Title: Homo sapiens AK8, Adenylate kinase 8 [Q96MA6]

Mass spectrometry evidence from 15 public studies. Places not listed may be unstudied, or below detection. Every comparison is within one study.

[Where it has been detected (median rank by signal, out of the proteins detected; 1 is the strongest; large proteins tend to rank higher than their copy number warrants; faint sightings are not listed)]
• fibroblastic foci  no. 110 of 2700 (1 study)
• bronchoalveolar lavage fluid  no. 900 of 4600 (1 study)
• sperm  no. 730 of 2600 (9 studies, middle half 570 to 1100)
• nasal epithelium ALI culture (Homo sapiens with Severe acute respiratory syndrome coronavirus 2)  no. 1000 of 4300 (1 study)
• nasal epithelium ALI culture  no. 1100 of 4300 (1 study)
• small airway  no. 1000 of 2600 (1 study)
• lung airway cells  no. 970 of 1500 (1 study)
• honeycomb cyst airway  no. 1900 of 3500 (1 study)

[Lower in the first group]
• laser-microdissected epithelial cells from human fallopian tube lesions and high-grade serous carcinoma | STIL vs FOXJ1-negative epithelium | 2.3× (n=8)
• early-stage non-small cell lung cancer tumours | large cell carcinoma vs adenocarcinoma | 1.7× (n=22)

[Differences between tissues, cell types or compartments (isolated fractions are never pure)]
• laser-microdissected epithelial cells from human fallopian tube lesions and high-grade serous carcinoma | FOXJ1-positive vs FOXJ1-negative epithelium | 3.1× higher (n=25)